Title: Danio rerio fadd Fas (tnfrsf6)-associated via death domain

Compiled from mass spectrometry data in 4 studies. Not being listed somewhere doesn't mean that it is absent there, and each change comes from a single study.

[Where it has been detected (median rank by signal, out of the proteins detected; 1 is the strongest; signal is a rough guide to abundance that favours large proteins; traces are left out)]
* liver — rank 1600 of 5200 (1 study)
* larval trunk — rank 3800 of 6800 (1 study)
* atrium — rank 3400 of 5300 (1 study)
* sperm — rank 3300 of 4700 (1 study)
* ventricle — rank 3500 of 5000 (1 study)